# NCU06441 – D-lactate dehydrogenase 2, Neurospora crassa

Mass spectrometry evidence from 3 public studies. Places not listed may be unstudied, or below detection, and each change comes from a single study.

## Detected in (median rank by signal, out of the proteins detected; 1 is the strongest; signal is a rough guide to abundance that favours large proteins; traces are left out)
* mycelium; rank 280 of 3600 (1 study)
* conidia; rank 360 of 3600 (1 study)
* cultured cells; rank 440 of 3200 (2 studies, 370 to 510)